# MMP1, Matrix metalloproteinase, gamete lytic enzyme (G-lysin)___(1 of 37) 3.4.24.38 - Gametolysin / Lysin, Chlamydomonas reinhardtii

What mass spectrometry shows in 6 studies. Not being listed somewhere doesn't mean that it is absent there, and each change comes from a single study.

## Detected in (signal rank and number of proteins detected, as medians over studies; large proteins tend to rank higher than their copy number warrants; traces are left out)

* cultured cells; #630 of 2900 (6 studies, 350 to 1300)

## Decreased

* 0.2 M NaCl for 18 h vs time-matched control without added NaCl, in cultures of Chlamydomonas reinhardtii low-starch strain CC-4325 sta1-1 grown in TAP medium: 1.4× (n=2)
* high light for 24 h vs normal light, in Chlamydomonas reinhardtii cells grown photoautotrophically in TP medium (strains CC-124, CC-125 and CC-4375 IFT46::YFP): 2.8× (n=12)